**Tc00.1047053510761.73 (Dynein light chain roadblock), Trypanosoma cruzi [Q4DG38]**

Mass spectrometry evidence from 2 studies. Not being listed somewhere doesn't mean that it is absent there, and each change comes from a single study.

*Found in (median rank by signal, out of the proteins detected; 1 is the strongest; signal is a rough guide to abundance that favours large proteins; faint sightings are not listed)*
* cultured cells [rank 320 of 1900 (1 study)]
* cultured cells [rank 470 of 1900 (1 study)]
* epimastigotes [rank 1100 of 7500 (1 study)]
* trypomastigotes [rank 1100 of 3400 (1 study)]
* amastigotes [rank 1600 of 4700 (1 study)]